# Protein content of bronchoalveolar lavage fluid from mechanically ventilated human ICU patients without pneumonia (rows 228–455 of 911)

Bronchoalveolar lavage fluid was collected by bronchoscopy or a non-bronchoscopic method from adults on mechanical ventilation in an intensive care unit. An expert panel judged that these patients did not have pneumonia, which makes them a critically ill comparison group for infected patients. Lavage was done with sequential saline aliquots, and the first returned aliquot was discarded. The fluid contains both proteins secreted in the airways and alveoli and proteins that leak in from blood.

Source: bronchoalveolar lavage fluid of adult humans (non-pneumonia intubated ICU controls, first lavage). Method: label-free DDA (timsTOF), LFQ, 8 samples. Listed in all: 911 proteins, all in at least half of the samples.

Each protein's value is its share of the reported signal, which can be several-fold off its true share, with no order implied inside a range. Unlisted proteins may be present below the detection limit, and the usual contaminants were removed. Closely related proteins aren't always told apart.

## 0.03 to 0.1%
Afamin (AFM); Neuroblast differentiation-associated protein AHNAK (AHNAK); Serum amyloid P-component (APCS); Apolipoprotein B-100 (APOB); Apolipoprotein E (APOE); Rho GDP-dissociation inhibitor 2 (ARHGDIB); BPI fold-containing family B member 2 (BPIFB2); Complement C1q subcomponent subunit A (C1QA); Complement C2 (C2); Complement component C6 (C6); Complement component C7 (C7); Carbonic anhydrase 6 (CA6); F-actin-capping protein subunit alpha-1 (CAPZA1); CD44 antigen (CD44); Protein CDV3 homolog (CDV3); Cell adhesion molecule CEACAM6 (CEACAM6); Complement factor H-related protein 1 (CFHR1); Cysteine-rich protein 1 (CRIP1); C-reactive protein (CRP).
Pro-cathepsin H (CTSH); D-dopachrome decarboxylase (DDT/DDTL); Cytoplasmic dynein 1 intermediate chain 2 (DYNC1I2); Rab GDP dissociation inhibitor beta (GDI2); Glutamine synthetase (GLUL); Guanine nucleotide-binding protein G(I)/G(S)/G(T) subunit beta-1 (GNB1); Retinoic acid-induced protein 3 (GPRC5A); Glutathione peroxidase 3 (GPX3); Glutathione S-transferase A1 (GSTA1/GSTA2/GSTA3); Histone H1.5 (H1-5); Histone H3.1 (H3C1/H3C15/H3-4); High mobility group protein B1 (HMGB1); Isocitrate dehydrogenase [NADP] cytoplasmic (IDH1); Immunoglobulin heavy variable 3-74 (IGHV3-74); Immunoglobulin heavy variable 5-51 (IGHV5-51); Ras GTPase-activating-like protein IQGAP1 (IQGAP1); Jupiter microtubule associated homolog 2 (JPT2); Keratin, type II cytoskeletal 8 (KRT8); Leucine-rich repeat flightless-interacting protein 1 (LRRFIP1).
Lymphocyte-specific protein 1 (LSP1); Leukotriene A-4 hydrolase (LTA4H); Matrix metalloproteinase-9 (MMP9); Mucin-16 (MUC16); Nucleophosmin (NPM1); Peptidyl-glycine alpha-amidating monooxygenase (PAM); Plasminogen (PLG); Perilipin-3 (PLIN3); Myeloblastin (PRTN3); Proteasome subunit alpha type-1 (PSMA1); Proteasome subunit alpha type-7 (PSMA7); 26S proteasome regulatory subunit 7 (PSMC2); Ribosome-binding protein 1 (RRBP1); Protein S100-A10 (S100A10); Protein S100-A4 (S100A4); SERPINE1 mRNA-binding protein 1 (SERBP1); Leukocyte elastase inhibitor (SERPINB1); Serpin B6 (SERPINB6); 14-3-3 protein sigma (SFN).
Sodium-dependent phosphate transport protein 2B (SLC34A2); SWI/SNF-related matrix-associated actin-dependent regulator of chromatin subfamily A member 2 (SMARCA2/SMARCA4); Superoxide dismutase [Mn], mitochondrial (SOD2); Osteopontin (SPP1); Signal transducer and activator of transcription 3 (STAT3); Transaldolase (TALDO1); Tumor protein D54 (TPD52L2); Tubulin beta chain (TUBB); Thymidine phosphorylase (TYMP); Vasodilator-stimulated phosphoprotein (VASP); Vitronectin (VTN); Tryptophan--tRNA ligase, cytoplasmic (WARS1); Y-box-binding protein 1 (YBX1).

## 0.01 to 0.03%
Allograft inflammatory factor 1 (AIF1); Adenylate kinase isoenzyme 1 (AK1); Aldehyde dehydrogenase, dimeric NADP-preferring (ALDH3A1); 4-trimethylaminobutyraldehyde dehydrogenase (ALDH9A1); Acidic leucine-rich nuclear phosphoprotein 32 family member A (ANP32A); Aminopeptidase N (ANPEP); Annexin A11 (ANXA11); Annexin A4 (ANXA4); Apolipoprotein D (APOD); Actin-related protein 2/3 complex subunit 1B (ARPC1B); Azurocidin (AZU1); BAR/IMD domain-containing adapter protein 2 (BAIAP2); Breast carcinoma-amplified sequence 1 (BCAS1).
Flavin reductase (NADPH) (BLVRB); Bisphosphoglycerate mutase (BPGM); Complement C1r subcomponent-like protein (C1RL); Complement C1s subcomponent (C1S); C4b-binding protein alpha chain (C4BPA); Complement C5 (C5); Complement component C8 gamma chain (C8G); Carbonic anhydrase 2 (CA2); Calpain small subunit 1 (CAPNS1); F-actin-capping protein subunit beta (CAPZB); Carbonyl reductase [NADPH] 1 (CBR1); Chromobox protein homolog 3 (CBX3); Monocyte differentiation antigen CD14 (CD14).
Scavenger receptor cysteine-rich type 1 protein M130 (CD163); CD59 glycoprotein (CD59); Cell division control protein 42 homolog (CDC42); Cell adhesion molecule CEACAM5 (CEACAM5); Complement factor D (CFD); Charged multivesicular body protein 4b (CHMP4B); Tetranectin (CLEC3B); Chloride intracellular channel protein 6 (CLIC6); Clathrin interactor 1 (CLINT1); UMP-CMP kinase (CMPK1); Centriolin (CNTRL); Collagen alpha-1(I) chain (COL1A1); Cysteine-rich protein 2 (CRIP2).
Cysteine-rich secretory protein 3 (CRISP3); Cathepsin B (CTSB); Cathepsin S (CTSS); N(G),N(G)-dimethylarginine dimethylaminohydrolase 1 (DDAH1); Putative hydrolase DDAH2 (DDAH2); Density-regulated protein (DENR); Dihydropyrimidinase-related protein 2 (DPYSL2); Extracellular matrix protein 1 (ECM1); Elongation factor 1-delta (EEF1D); Elongation factor 2 (EEF2); EF-hand domain-containing protein D2 (EFHD2); Eukaryotic translation initiation factor 1 (EIF1/EIF1B); Eukaryotic translation initiation factor 3 subunit B (EIF3B).
Neutrophil elastase (ELANE); Alpha-endosulfine (ENSA); Glutamate-rich protein 3 (ERICH3); S-formylglutathione hydrolase (ESD); Fatty acid-binding protein, adipocyte (FABP4); Fatty acid-binding protein 5 (FABP5); Protein FAM3D (FAM3D); Low affinity immunoglobulin gamma Fc region receptor III-A (FCGR3A); Peptidyl-prolyl cis-trans isomerase FKBP1A (FKBP1A); Follistatin-related protein 1 (FSTL1); Rab GDP dissociation inhibitor alpha (GDI1); Glyoxalase domain-containing protein 4 (GLOD4); Aspartate aminotransferase, cytoplasmic (GOT1).
Glutathione peroxidase 1 (GPX1); Glutathione reductase, mitochondrial (GSR); Glutathione synthetase (GSS); Glutathione S-transferase omega-1 (GSTO1); Histone H2A.V (H2AZ2/H2AZ1); HBA2; Hemoglobin subunit gamma-2 (HBG2/HBG1); Hematopoietic lineage cell-specific protein (HCLS1); Hepatoma-derived growth factor (HDGF); Vigilin (HDLBP); High mobility group protein B2 (HMGB2); Non-histone chromosomal protein HMG-14 (HMGN1); Heterogeneous nuclear ribonucleoproteins A2/B1 (HNRNPA2B1).
Heterogeneous nuclear ribonucleoprotein H (HNRNPH1); Heterogeneous nuclear ribonucleoprotein K (HNRNPK); Heterogeneous nuclear ribonucleoprotein U (HNRNPU); Heat shock protein 105 kDa (HSPH1); Hypoxia up-regulated protein 1 (HYOU1); Insulin-like growth factor-binding protein 2 (IGFBP2); Insulin-like growth factor-binding protein 6 (IGFBP6); Insulin-like growth factor-binding protein 7 (IGFBP7); Immunoglobulin heavy variable 1-18 (IGHV1-18); Immunoglobulin heavy variable 3-15 (IGHV3-15); Immunoglobulin heavy variable 4-34 (IGHV4-34/IGHV4-59/IGHV4-61); Immunoglobulin kappa variable 1-5 (IGKV1-5); Immunoglobulin kappa variable 2-24 (IGKV2-24).
Immunoglobulin kappa variable 6D-21 (IGKV6D-21); Immunoglobulin lambda constant 7 (IGLC7); Immunoglobulin lambda variable 1-40 (IGLV1-40); Immunoglobulin lambda variable 8-61 (IGLV8-61); Inter-alpha-trypsin inhibitor heavy chain H1 (ITIH1); Inter-alpha-trypsin inhibitor heavy chain H3 (ITIH3); BTB/POZ domain-containing protein KCTD12 (KCTD12); Kinesin-1 heavy chain (KIF5B); Kallikrein-11 (KLK11); LIM and SH3 domain protein 1 (LASP1); L-lactate dehydrogenase A chain (LDHA); Galectin-3 (LGALS3); Prelamin-A/C (LMNA).
LIM domain only protein 7 (LMO7); Leucine zipper transcription factor-like protein 1 (LZTFL1); Microtubule-associated protein RP/EB family member 1 (MAPRE1); Myotrophin (MTPN); Major vault protein (MVP); Myosin regulatory light chain 12B (MYL12B/MYL12A/MYL9); Neutrophil cytosol factor 2 (NCF2); Nucleoside diphosphate kinase B (NME2/NME2P1); NPC intracellular cholesterol transporter 2 (NPC2); NSFL1 cofactor p47 (NSFL1C); Nuclear migration protein nudC (NUDC); Ubiquitin thioesterase OTUB1 (OTUB1); Poly(rC)-binding protein 1 (PCBP1).
Programmed cell death protein 5 (PDCD5); Programmed cell death 6-interacting protein (PDCD6IP); Protein disulfide-isomerase A4 (PDIA4); 6-phosphogluconate dehydrogenase, decarboxylating (PGD); 6-phosphogluconolactonase (PGLS); Plastin-3 (PLS3); Inorganic pyrophosphatase (PPA1); Peptidyl-prolyl cis-trans isomerase B (PPIB); Glucosidase 2 subunit beta (PRKCSH); Proteasome subunit alpha type-5 (PSMA5); Proteasome subunit beta type-1 (PSMB1); 26S proteasome non-ATPase regulatory subunit 2 (PSMD2); Radixin (RDX).
Transforming protein RhoA (RHOA); Ribonuclease pancreatic (RNASE1); Ribonuclease inhibitor (RNH1); Small ribosomal subunit protein eS21 (RPS21); RuvB-like 2 (RUVBL2); SAA2-SAA4 readthrough (SAA2-SAA4); Adapter SH3BGRL (SH3BGRL); Shootin-1 (SHTN1); S-phase kinase-associated protein 1 (SKP1); Choline transporter-like protein 4 (SLC44A4); U1 small nuclear ribonucleoprotein 70 kDa (SNRNP70); Sorbitol dehydrogenase (SORD); Hsc70-interacting protein (ST13/ST13P4/ST13P5).
Tubulin-specific chaperone A (TBCA); Thrombospondin-1 (THBS1); Metalloproteinase inhibitor 1 (TIMP1); Talin-1 (TLN1); Tropomodulin-3 (TMOD3); Quinone oxidoreductase PIG3 (TP53I3); Ubiquitin-conjugating enzyme E2 L3 (UBE2L3); Ubiquitin-conjugating enzyme E2 variant 1 (UBE2V1); UTP--glucose-1-phosphate uridylyltransferase (UGP2); Synaptic vesicle membrane protein VAT-1 homolog (VAT1); Vinculin (VCL); WD repeat-containing protein 1 (WDR1); 14-3-3 protein theta (YWHAQ).
Pancreatic adenocarcinoma up-regulated factor (ZG16B); Zyxin (ZYX).